Title: RAB14, Ras-related protein Rab-14 in Bos taurus

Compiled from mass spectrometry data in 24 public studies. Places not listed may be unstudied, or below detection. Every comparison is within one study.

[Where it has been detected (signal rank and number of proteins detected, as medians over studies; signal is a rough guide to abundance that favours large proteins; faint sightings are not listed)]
- anterior pituitary — #280 of 3800 (1 study)
- arcuate nucleus — #350 of 4300 (1 study)
- myoblasts — #460 of 4800 (1 study)
- kidney — #670 of 5200 (1 study)
- testis — #720 of 4400 (1 study)
- sperm — #460 of 1700 (3 studies, 430 to 760)
- submandibular gland — #620 of 3100 (1 study)
- corpus luteum — #480 of 1700 (1 study)
- rumen epithelium — #660 of 3000 (1 study)
- endometrial epithelial cells — #560 of 1700 (1 study)
- 4-6 cell embryo — #580 of 1600 (1 study)
- granulosa cells — #980 of 4100 (1 study)
- 8-12 cell embryo — #640 of 1600 (1 study)
- cerebral cortex — #590 of 1200 (1 study)
- blastocyst — #780 of 2200 (2 studies, 590 to 970)
- embryo — #720 of 1700 (1 study)
- vitreous humor — #760 of 1200 (1 study)
- MDBK cells (Bos taurus with Caprine alphaherpesvirus 1) — #1800 of 3100 (1 study)
- MDBK cells — #1900 of 3100 (1 study)

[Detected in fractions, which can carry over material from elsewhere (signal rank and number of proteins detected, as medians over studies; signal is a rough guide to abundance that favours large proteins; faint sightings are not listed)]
- seminal plasma, extracellular vesicles — #50 of 1800 (1 study)
- rod outer segments, membranes — #190 of 2900 (1 study)
- BL20 cells, extracellular vesicles (Bos taurus with Theileria annulata) — #120 of 810 (1 study)
- vitreous humor, extracellular vesicles — #210 of 970 (1 study)
- blood serum, filter-retained particles — #290 of 1100 (1 study)
- heart, mitochondria — #520 of 3500 (1 study)
- oviduct, decellularized extracellular matrix — #720 of 2500 (1 study)